Enterococcus faecalis EF_3207 – tRNA-dihydrouridine synthase

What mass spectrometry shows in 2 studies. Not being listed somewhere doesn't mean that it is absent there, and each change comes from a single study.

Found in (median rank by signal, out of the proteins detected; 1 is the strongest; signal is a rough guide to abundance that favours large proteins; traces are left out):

  cultured cells [rank 560 of 1700 (1 study)]

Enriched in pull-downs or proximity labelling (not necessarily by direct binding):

  probe A-PM-P1 50 µM vs DMSO, in probe-labelled Enterococcus faecalis V583 cells, avidin pull-down: 4.1x (n=3)
  probe A-PM-P2 50 µM vs DMSO, in probe-labelled Enterococcus faecalis V583 cells, avidin pull-down: 4.7x (n=4)